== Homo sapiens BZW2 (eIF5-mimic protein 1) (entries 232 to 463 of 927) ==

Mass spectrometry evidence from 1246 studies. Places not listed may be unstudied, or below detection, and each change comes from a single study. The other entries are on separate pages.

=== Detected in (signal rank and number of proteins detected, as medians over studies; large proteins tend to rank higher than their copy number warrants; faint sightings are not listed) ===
  cardiac microtissue — #800 of 3300 (1 study)
  double-positive cells — #1100 of 5800 (1 study)
  LS180 cells — #1400 of 11000 (1 study)
  Panc 10.05 cells — #1000 of 5500 (1 study)
  EBC-1 cells — #1200 of 7100 (1 study)
  UM-UC-3 cells — #900 of 4100 (2 studies, 350 to 1500)
  U-87 MG cells — #1200 of 7400 (3 studies, 940 to 1600)
  U2OS cells — #1000 of 5000 (19 studies, middle half 680 to 1200)
  renal proximal tubular epithelial cells — #1200 of 7500 (1 study)
  SK-N-BE(2)-C cells — #980 of 4700 (1 study)
  skeletal muscle — #670 of 2200 (15 studies, middle half 600 to 770)
  iPSC-derived retinal pigment epithelium — #1300 of 7600 (1 study)
  adipose-derived stem cells — #800 of 3100 (1 study)
  NT2 cells — #1100 of 6100 (2 studies, 940 to 1300)
  MCF10A cells — #970 of 4500 (10 studies, middle half 650 to 1200)
  Caco-2 cells — #970 of 4500 (7 studies, 200 to 2900)
  Ewing sarcoma xenograft tumors (Homo sapiens with Mus musculus) — #1100 of 5600 (1 study)
  iPSC-derived cardiomyocytes — #980 of 4600 (8 studies, middle half 670 to 1400)
  T24 cells — #1100 of 5700 (3 studies, 950 to 1500)
  TT cells — #1300 of 8100 (1 study)
  HEK293T cells — #1100 of 5400 (44 studies, middle half 820 to 1400)
  teratoma — #860 of 3400 (1 study)
  induced pluripotent stem cells — #1200 of 7000 (20 studies, middle half 840 to 1600)
  SK-MEL-239 cells — #1000 of 4700 (1 study)
  cortical organoids — #1000 of 4900 (4 studies, 580 to 1200)
  DLD-1 cells — #960 of 4200 (8 studies, middle half 660 to 1200)
  T-REx-293 cells — #1200 of 7100 (2 studies, 1200 to 1300)
  NCI-H838 cells — #830 of 3100 (1 study)
  HCT116 cells — #1100 of 5100 (34 studies, middle half 740 to 1200)
  HEK293 cells — #1100 of 5700 (50 studies, middle half 820 to 1500)
  mammary xenograft tumor (Homo sapiens with Mus musculus) — #1400 of 8100 (1 study)
  Huh7 cells (Homo sapiens with Severe acute respiratory syndrome coronavirus 2) — #1200 of 5900 (2 studies, 1000 to 1300)
  MM.1S cells — #1100 of 5600 (8 studies, middle half 710 to 1500)
  LNCaP cells — #1200 of 6000 (7 studies, 700 to 2700)
  pancreatic cancer cells — #1200 of 6300 (3 studies, 750 to 1200)
  aortic endothelial cells — #1200 of 6100 (2 studies, 1000 to 1400)
  Huh7 cells — #1300 of 7000 (12 studies, middle half 1200 to 1400)
  PSN1 cells — #1400 of 8900 (1 study)
  SK-N-SH cells (Homo sapiens with Severe acute respiratory syndrome coronavirus 2) — #1000 of 4600 (1 study)
  exocrine pancreas — #1200 of 5800 (2 studies, 910 to 1400)
  brain microvascular endothelial cells — #1100 of 4900 (5 studies, 760 to 1300)
  cardiac organoids — #1100 of 5200 (2 studies, 910 to 1300)
  RPMI-8226 cells — #1100 of 4900 (3 studies, 1000 to 1300)
  heart — #810 of 2800 (5 studies, 660 to 1600)
  HaCaT cells — #970 of 3900 (7 studies, 490 to 1500)
  A549 cells — #1200 of 6200 (30 studies, middle half 870 to 1600)
  AC16 cells — #1200 of 6500 (2 studies, 1200 to 1300)
  AsPC-1 cells — #980 of 4000 (3 studies, 860 to 1100)
  NCI-H1650 cells — #900 of 3300 (1 study)
  HK-2 cells (Homo sapiens with Severe acute respiratory syndrome coronavirus 2) — #1000 of 4300 (1 study)
  OV81.2 cells — #1300 of 7200 (1 study)
  iPSC-derived dopaminergic neurons — #1500 of 8800 (1 study)
  WaGa cells (Homo sapiens with Merkel cell polyomavirus) — #1000 of 4200 (1 study)
  RD cells (Homo sapiens with Enterovirus A71) — #800 of 2600 (1 study)
  HPAF-II cells — #970 of 3800 (2 studies, 720 to 1200)
  SCC13 cells — #1000 of 4400 (1 study)
  stem cell-derived cardiomyocyte aggregates — #990 of 4000 (1 study)
  NT2-D1 cells — #1100 of 4800 (1 study)
  foreskin fibroblasts — #1100 of 4900 (2 studies, 800 to 1400)
  SQ20B cells — #900 of 3200 (1 study)
  glioblastoma cells — #1300 of 6400 (5 studies, 150 to 5400)
  interventricular septum — #1200 of 5400 (1 study)
  EGI-1 cells — #1200 of 5800 (1 study)
  SNU-387 cells — #1300 of 6300 (2 studies, 1200 to 1300)
  LM3 cells — #1200 of 5300 (1 study)
  skin-derived mast cells — #1000 of 4100 (1 study)
  stratum corneum — #960 of 3500 (1 study)
  CD34+ hematopoietic stem/progenitor cells — #1300 of 7000 (1 study)
  WM-266-4 cells — #800 of 2500 (1 study)
  MCF7-TR cells — #910 of 3100 (1 study)
  SW48 cells — #940 of 3400 (1 study)
  umbilical vein endothelial cells — #1000 of 4100 (6 studies, 680 to 2300)
  iPSC-derived podocytes — #950 of 3400 (1 study)
  PC-3 and PC-3M cells — #840 of 2600 (1 study)
  JHOC-5 cells — #1400 of 6900 (2 studies, 1000 to 1700)
  left atrium — #1200 of 5300 (1 study)
  HFFF-TERT fibroblasts — #1400 of 6900 (2 studies, 900 to 1800)
  N/TERT keratinocytes — #1100 of 4700 (1 study)
  HFE145 cells — #800 of 2400 (1 study)
  HFFF-TERT fibroblasts (Homo sapiens with Vaccinia virus) — #1400 of 6900 (2 studies, 940 to 1800)
  bronchoalveolar lavage fluid — #710 of 1800 (1 study)
  cultured breast cell line — #1400 of 6900 (1 study)
  left ventricle myocardium — #870 of 2700 (2 studies, 600 to 1100)
  Merkel cell carcinoma xenograft tumor (Homo sapiens with Mus musculus) — #1700 of 11000 (1 study)
  hematopoietic stem cells — #980 of 3500 (1 study)
  BeWo b30 cells — #1100 of 4000 (1 study)
  SF188 cells — #880 of 2800 (1 study)
  SKOV3-IP1 cells — #1300 of 6300 (1 study)
  iPS cells — #970 of 3400 (5 studies, 670 to 1300)
  SNU-423 cells — #1400 of 6600 (1 study)
  GAMG cells — #1400 of 7000 (2 studies, 1000 to 1800)
  fibroblasts (Homo sapiens with human cytomegalovirus) — #1400 of 6600 (1 study)
  Caki-1 cells — #800 of 2200 (3 studies, 790 to 1200)
  medulloblastoma — #1500 of 7700 (2 studies, 1400 to 1500)
  skeletal muscle fibers — #760 of 2000 (6 studies, 360 to 1100)
  medulloblastoma tumor — #1600 of 8300 (1 study)
  ACHN cells — #1000 of 3400 (1 study)
  SaOS-2 cells — #1400 of 7000 (1 study)
  H460 cells — #1200 of 4800 (2 studies, 1100 to 1200)
  ABC-1 cells — #990 of 3300 (1 study)
  ERα-CALUX cells — #1200 of 4700 (1 study)
  SU.86.86 cells — #1500 of 7900 (1 study)
  AGS cells — #1200 of 5300 (3 studies, 1200 to 1300)
  BJ-5ta cells — #1400 of 6400 (1 study)
  mesangial cells — #1400 of 6800 (1 study)
  urothelial tumor cells — #1100 of 3700 (1 study)
  BxPC-3 cells — #1000 of 3300 (3 studies)
  THP-1 macrophages — #1200 of 4800 (8 studies, middle half 1100 to 1400)
  choroid plexus organoids — #1400 of 6300 (1 study)
  HepG2 cells — #1400 of 6000 (20 studies, middle half 1200 to 1600)
  pluripotent stem cell-derived neurons — #1100 of 4100 (1 study)
  ARPE-19 cells — #1400 of 6600 (2 studies, 1400 to 1500)
  H4 neuroglioma cells — #1000 of 3500 (1 study)
  Ramos cells — #1200 of 4500 (5 studies, 240 to 1700)
  SCC-25 cells — #1000 of 3300 (1 study)
  BT-20 cells — #1400 of 6000 (2 studies, 1100 to 1600)
  right atrium — #1300 of 5200 (2 studies, 1100 to 1500)
  Huh-7 Lunet cells — #920 of 2700 (1 study)
  RCC4 cells — #1400 of 6300 (1 study)
  Hs 578T cells — #1300 of 5600 (2 studies, 1200 to 1500)
  HBEC3-KT cells — #1200 of 4600 (1 study)
  astrocytes — #1200 of 4800 (2 studies, 830 to 1700)
  A549 cells (Homo sapiens with Human adenovirus C serotype 5) — #1300 of 5600 (1 study)
  bronchial epithelial cells (Homo sapiens with Severe acute respiratory syndrome-related coronavirus) — #1300 of 5400 (1 study)
  HFFF2 cells (Homo sapiens with Human betaherpesvirus 5) — #1500 of 6800 (1 study)
  cortical plate — #920 of 2600 (1 study)
  MO3.13 cells — #780 of 1800 (4 studies, 490 to 1000)
  SK-MEL-28 cells — #1500 of 7000 (2 studies, 1200 to 1900)
  HCC827 cells — #1200 of 4500 (2 studies, 600 to 1800)
  pancreatic ductal adenocarcinoma cells — #690 of 1400 (1 study)
  pancreatic stellate cells — #1200 of 4200 (1 study)
  bone marrow mesenchymal stem cells — #1200 of 4000 (3 studies, 360 to 1900)
  urothelial tumoroids — #1100 of 3800 (1 study)
  IMR-32 cells — #1000 of 3200 (1 study)
  PL45 cells — #920 of 2500 (1 study)
  epithelial cells — #990 of 2900 (1 study)
  bronchial epithelial cells (Homo sapiens with Severe acute respiratory syndrome coronavirus 2) — #1400 of 5400 (1 study)
  cancer-associated fibroblasts — #1500 of 6700 (2 studies, 1400 to 1600)
  OVCAR-3 cells — #1700 of 8700 (2 studies, 970 to 2500)
  liver metastasis — #1600 of 7000 (1 study)
  EA.hy926 cells — #1700 of 7900 (2 studies, 1400 to 1900)
  type 1 skeletal muscle fibers — #810 of 1900 (1 study)
  nasal epithelium ALI culture (Homo sapiens with Severe acute respiratory syndrome coronavirus 2) — #1200 of 4300 (1 study)
  Expi293F cells — #1100 of 3400 (1 study)
  endothelial colony forming cells — #1700 of 8300 (1 study)
  epidermis — #960 of 2600 (1 study)
  MDA-MB-231 cells — #1300 of 4700 (34 studies, middle half 800 to 1700)
  aortic smooth muscle cells — #1400 of 5300 (1 study)
  fibroblasts — #1600 of 6800 (5 studies, 790 to 2000)
  microglia — #1600 of 7200 (1 study)
  AMO-1 cells — #1200 of 3900 (2 studies, 820 to 1600)
  IMR-90 cells — #1600 of 7500 (1 study)
  iPSC-derived cortical neurons — #1400 of 5500 (2 studies, 1300 to 1600)
  bronchial epithelial cells — #1400 of 5500 (1 study)
  CCRF-CEM cells — #1100 of 3600 (1 study)
  Hs 766T cells — #940 of 2400 (2 studies, 770 to 1100)
  CD34+ bone marrow cells — #1200 of 4100 (1 study)
  RPE1 cells — #1100 of 3000 (5 studies, 730 to 1700)
  SiHa cells (Homo sapiens with Human papillomavirus type 16) — #1200 of 3900 (1 study)
  nasal epithelium ALI culture — #1300 of 4300 (1 study)
  ovarian tumor — #1600 of 7300 (3 studies, 1300 to 2100)
  H1792 cells — #1000 of 2900 (1 study)
  A431/CCKBR cells — #1200 of 3500 (1 study)
  CD8+ T cells — #1000 of 2900 (1 study)
  OPM-2 cells — #1800 of 8100 (1 study)
  breast tumor — #1300 of 4400 (6 studies, 670 to 1900)
  WPMY-1 cells — #1100 of 3100 (1 study)
  keratinocytes — #1200 of 4100 (6 studies, 1200 to 1700)
  enteroids — #1600 of 6300 (1 study)
  iPSC-derived cardiomyocyte differentiation culture — #1300 of 4400 (1 study)
  RT-112 cells — #1000 of 2600 (2 studies, 840 to 1200)
  HPB-ALL cells — #1100 of 3200 (1 study)
  placenta — #790 of 1600 (3 studies, 450 to 1300)
  placental villi — #1100 of 3200 (1 study)
  low-grade serous ovarian cancer cells — #1200 of 3400 (1 study)
  CD4+ T cells — #1800 of 7700 (2 studies, 1300 to 2200)
  cytotrophoblast progenitor cells — #1100 of 2900 (1 study)
  HFF-1 cells — #1400 of 4700 (4 studies, 960 to 1500)
  COR-L24 cells — #1800 of 8500 (1 study)
  Caki-2 cells — #1100 of 3300 (1 study)
  placental villi (Homo sapiens with Zika virus) — #1100 of 3200 (1 study)
  valve interstitial cells — #1800 of 7600 (1 study)
  T cells — #1300 of 3900 (6 studies, 650 to 2100)
  Capan-2 cells — #1000 of 2400 (3 studies, 960 to 1200)
  breast — #1600 of 6600 (2 studies, 1200 to 2100)
  vertebra — #1500 of 5700 (1 study)
  A549 cells (Homo sapiens with Severe acute respiratory syndrome coronavirus 2) — #1300 of 4100 (4 studies, 1000 to 1500)
  T-ALL cells — #1400 of 4800 (2 studies, 660 to 2200)
  iPSC-derived midbrain progenitor cells — #1700 of 6700 (1 study)
  H9 embryonic stem cells — #1400 of 4600 (1 study)
  SK-HEP-1 cells — #1200 of 3600 (1 study)
  293T cells — #1500 of 5400 (2 studies, 960 to 2100)
  iPSC-derived endothelial cells — #1700 of 6700 (1 study)
  HCT-15 cells — #1600 of 5900 (2 studies, 370 to 2800)
  intrahepatic cholangiocarcinoma cell lines — #1100 of 2700 (1 study)
  pancreatic duct-like organoids — #1500 of 5200 (2 studies, 1200 to 1800)
  HSC-6 cells — #1200 of 3200 (1 study)
  organotypic epidermis — #1700 of 6700 (1 study)
  pleura — #1600 of 5500 (1 study)
  Huh7 cells (Homo sapiens with MERS coronavirus) — #1700 of 6900 (1 study)
  colon goblet cells — #1700 of 6800 (1 study)
  SD-1 cells — #1600 of 5700 (1 study)
  H1299 cells — #1800 of 7300 (3 studies, 790 to 2400)
  AC16 cells (Homo sapiens with Severe acute respiratory syndrome coronavirus 2) — #1400 of 4400 (1 study)
  HFF-1 cells (Homo sapiens with Monkeypox virus) — #1200 of 3000 (1 study)
  pericytes (Homo sapiens with Human immunodeficiency virus 1 with Severe acute respiratory syndrome coronavirus 2) — #1700 of 6500 (1 study)
  HepAD38 cells — #1400 of 4400 (1 study)
  IGROV1 cells — #1500 of 5200 (1 study)
  A375R cells — #1600 of 5600 (1 study)
  Ishikawa cells — #1600 of 5400 (2 studies, 1300 to 1800)
  HPAC cells — #1000 of 2400 (3 studies, 710 to 1200)
  MOLT-16 cells — #1200 of 3400 (1 study)
  HUVEC-CS cells — #1600 of 5900 (1 study)
  right atrial appendage — #1300 of 3900 (1 study)
  intestinal epithelial cell monolayers — #1600 of 5500 (1 study)
  SeAx cells — #1300 of 3500 (1 study)
  tonsil — #1500 of 5000 (1 study)
  NLF cells — #1300 of 3600 (1 study)
  LOUCY cells — #1300 of 3600 (1 study)
  786-O cells — #940 of 1900 (2 studies, 810 to 1100)
  LN-18 cells — #1000 of 2300 (1 study)
  C-33 A cells — #800 of 1400 (1 study)
  MUTZ-3 cells — #1400 of 4200 (1 study)
  iPSC-derived microglia — #1800 of 6500 (3 studies, 1300 to 2100)
  HFFF-TERT fibroblasts (Homo sapiens with Human betaherpesvirus 5) — #1800 of 7000 (2 studies, 1500 to 2100)
  RC-K8 cells — #1900 of 7800 (1 study)
  SUP-T1 cells — #1100 of 2700 (2 studies, 1100 to 1200)
  HSB-2 cells — #1300 of 3300 (1 study)
  decidua — #960 of 1900 (1 study)
  peripheral blood mononuclear cells — #1700 of 6100 (4 studies, 700 to 3300)
  LPS141 cells — #1800 of 6600 (1 study)
  skin fibroblasts — #1400 of 4100 (9 studies, middle half 1200 to 1900)